== Homo sapiens TNFRSF11B (Tumor necrosis factor receptor superfamily member 11B) ==

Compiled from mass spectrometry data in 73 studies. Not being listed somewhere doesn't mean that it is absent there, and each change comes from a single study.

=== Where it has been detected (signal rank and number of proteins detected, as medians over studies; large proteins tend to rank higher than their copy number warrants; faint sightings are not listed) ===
- nucleus pulposus  rank 61 of 830 (1 study)
- NP/inner annulus fibrosus  rank 68 of 990 (1 study)
- inner annulus fibrosus  rank 82 of 970 (1 study)
- outer annulus fibrosus  rank 190 of 1500 (1 study)
- breast milk  rank 130 of 460 (1 study)
- articular cartilage  rank 440 of 3800 (2 studies, 65 to 810)
- lens capsule  rank 190 of 680 (2 studies, 140 to 250)
- MRC-5 cells  rank 700 of 5900 (1 study)
- 3D bone model  rank 660 of 3300 (1 study)
- cartilage chondrocytes  rank 640 of 3100 (1 study)
- articular chondrocytes  rank 990 of 7200 (1 study)
- cartilage  rank 340 of 620 (1 study)
- carotid atherosclerotic plaque  rank 840 of 3000 (2 studies, 640 to 1000)
- gingival fibroblasts (Homo sapiens with Human alphaherpesvirus 1)  rank 1300 of 5200 (1 study)
- valve interstitial cells  rank 1700 of 7600 (1 study)
- infrarenal aorta  rank 1000 of 2300 (1 study)
- carotid artery  rank 1000 of 2200 (1 study)
- midbrain organoids  rank 1900 of 6300 (1 study)
- MRC-5 cells (Homo sapiens with Simian adenovirus Y25 with Severe acute respiratory syndrome coronavirus 2)  rank 2000 of 5900 (1 study)
- dermal fibroblasts  rank 2200 of 6200 (4 studies, 1800 to 3600)
- fibroblasts (Homo sapiens with Murine respirovirus)  rank 2500 of 7300 (1 study)
- foreskin fibroblasts  rank 2500 of 7200 (1 study)
- aortic valve  rank 2000 of 3800 (1 study)
- HFFF2 cells  rank 2700 of 6700 (1 study)
- thoracic aorta  rank 2900 of 6800 (1 study)
- Tig120 fibroblasts  rank 2100 of 3500 (1 study)
- femoral artery  rank 2200 of 3600 (1 study)
- coronary artery smooth muscle cells  rank 2500 of 3800 (1 study)
- DKFZ-BT66 cells  rank 3000 of 5700 (1 study)
- fibroblasts  rank 3400 of 7000 (2 studies, 2600 to 4100)
- dental pulp stem cells  rank 2700 of 4400 (1 study)
- BJ-5ta cells  rank 3400 of 6400 (1 study)
- HFFF-TERT fibroblasts (Homo sapiens with human cytomegalovirus)  rank 3200 of 5800 (1 study)
- skin fibroblasts  rank 3000 of 4900 (4 studies, 2500 to 5300)
- renal proximal tubular epithelial cells  rank 3900 of 7500 (1 study)
- mesangial cells  rank 3900 of 6800 (1 study)
- renal proximal tubular epithelial cells (Homo sapiens with BK polyomavirus)  rank 4200 of 7500 (1 study)
- HFFF2 cells (Homo sapiens with Human betaherpesvirus 5)  rank 4200 of 6800 (1 study)
- kidney tubular epithelial cells  rank 5700 of 9200 (1 study)
- embryoid bodies  rank 5900 of 8900 (1 study)
- embryonic stem cells  rank 6100 of 8900 (1 study)
- Huh7 cells  rank 6800 of 10000 (2 studies, 6600 to 7000)

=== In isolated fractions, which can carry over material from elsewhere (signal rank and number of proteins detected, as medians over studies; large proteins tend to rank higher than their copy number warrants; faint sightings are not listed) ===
- articular cartilage explants, culture medium  rank 21 of 460 (1 study)
- T98G cells, culture medium  rank 26 of 450 (1 study)
- ASC52telo cells, extracellular vesicles  rank 120 of 3700 (1 study)
- HFFF-TERT fibroblasts, cell surface  rank 150 of 1900 (2 studies, 120 to 180)
- osteochondral explant culture medium, culture medium  rank 76 of 450 (1 study)
- mesenchymal stromal cells, extracellular vesicles  rank 190 of 2200 (1 study)
- Huh7 cells, culture medium  rank 160 of 1400 (1 study)
- MDA-MB-231 cells, culture medium  rank 280 of 3000 (1 study)
- bone marrow mesenchymal stem cells, culture medium  rank 170 of 870 (1 study)
- aorta, heparin cation exchange peak  rank 250 of 1900 (1 study)
- pancreatic cancer cell lines, cell surface  rank 420 of 3600 (1 study)
- colorectal cancer organoids, culture medium  rank 470 of 3700 (1 study)
- dental pulp stem cells, culture medium  rank 410 of 2300 (1 study)
- stem cells from human exfoliated deciduous teeth, culture medium  rank 460 of 2100 (1 study)
- SW480 cells, culture medium  rank 630 of 3700 (2 studies, 580 to 680)
- cancer-associated fibroblasts, culture medium  rank 740 of 4100 (1 study)
- bone marrow mesenchymal stromal cells, culture medium  rank 520 of 1900 (1 study)
- aorta, whole extract  rank 590 of 2000 (1 study)
- fibroblasts, organelles  rank 1800 of 6700 (1 study)
- fibroblasts, organelles (Homo sapiens with Murine respirovirus)  rank 1900 of 6700 (1 study)

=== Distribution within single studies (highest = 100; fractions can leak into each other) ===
- foreskin fibroblasts 100, embryoid bodies 9, induced pluripotent stem cells 9
- foreskin fibroblasts 100, embryoid bodies 21, embryonic stem cells 19
- foreskin fibroblasts 100, embryoid bodies 33, embryonic stem cells 27
- cancer-associated fibroblasts culture medium 100, colorectal cancer cell lines culture medium 41, lung cancer cell lines culture medium 35, pancreatic cancer cell lines culture medium 28
- NCI-H23 cells culture medium 100
- fractions of aorta: heparin cation exchange peak 100, anion exchange late peak 15, whole extract 12

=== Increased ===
- 6 Gy irradiation (48 h) vs untreated, in PBRM1 knockout cells — human 1BR3-hTERT immortalized fibroblasts — 2× (n=2)
- ancestral SARS-CoV-2 (7 days) vs UV-inactivated ancestral virus — human Calu-3 lung adenocarcinoma cells — 1.6× (n=3)
- ancestral SARS-CoV-2 (7 days) vs not infected — human Calu-3 lung adenocarcinoma cells — 1.8× (n=3)
- alpha variant SARS-CoV-2 (7 days) vs not infected — human Calu-3 lung adenocarcinoma cells — 2.2× (n=3)
- microsatellite stable colorectal cancer vs healthy colon — newly synthesized secreted proteins in culture medium of patient-derived colon organoids — 11× (n=3)
- MG132 (from 2 h after infection) vs no MG132, in vaccinia virus infection at 12 h — human HFFF-TERT fibroblasts — 1.4× (n=3)
- FGF2 (24 h) vs control — human MCF-7 breast cancer cells — quantified only in FGF2 24 h (n=3)
- FGF4 (24 h) vs control — human MCF-7 breast cancer cells — quantified only in FGF4 24 h (n=3)
- day 18 vs day 0 of neuronal induction, 2D culture — human ReNcell neural stem cells differentiated into neurons — 1.9× (n=2)

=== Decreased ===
- HSL siRNA knockdown vs control GFP siRNA — conditioned medium of human adipocytes differentiated in culture from adipose-derived stem cells — 1.8× (n=8)
- conversion into adipocyte-like cells vs non-converted fibroblasts — normal human dermal fibroblasts cultured in vitro — quantified only in Fibroblasts (n=6)
- HSV-1 infection 36 h vs 0 h — human gingival fibroblasts cultured in vitro — 1.7× (n=3)
- HSV-1 infection 48 h vs 0 h — human gingival fibroblasts cultured in vitro — 1.5× (n=3)
- HCMV infection (48 h) vs mock, in ZAP knockout cells — human HFF-1 foreskin fibroblasts — 2.3× (n=4)
- vaccinia virus infection (18 h) vs mock — human HFFF-TERT fibroblasts, cell-surface glycoprotein enrichment — 4.6× (n=2)
- 5 uM alpha-amanitin (24 h) vs DMSO control — secretome (conditioned medium) of human Huh-7 cells — 2.3× (n=2)
- replicative senescent vs proliferative — NP-40-soluble fraction of human IMR90 lung fibroblasts — quantified only in Proliferative (n=4)
- lymphocyte-rich hepatocellular carcinoma vs adjacent normal tissue — formalin-fixed paraffin-embedded liver tissue from patients with hepatocellular carcinoma — 2.9× (n=13)

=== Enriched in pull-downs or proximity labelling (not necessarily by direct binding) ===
- nanoparticle set A enrichment vs no nanoparticles — human cerebrospinal fluid peptides in the flow-through of mixed-mode anion exchange glycopeptide enrichment — quantified only in Nanoparticle A (n=2)

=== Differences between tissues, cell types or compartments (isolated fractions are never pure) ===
- heparin cation exchange peak vs protein extract — guanidine-HCl extracts of thoracic aortic aneurysm tissue from patients — 6.2× higher (n=4)
- CAF secretome vs colorectal cancer cell secretome — Homo sapiens culture medium — 2.4× higher (n=9)
- fibroblasts vs iPSCs — Homo sapiens — 11× higher (n=3)
- foreskin fibroblasts vs H9 embryonic stem cells — Homo sapiens — 5.2× higher (n=3)
- foreskin fibroblasts vs HS980 embryonic stem cells — Homo sapiens — 3.7× higher (n=3)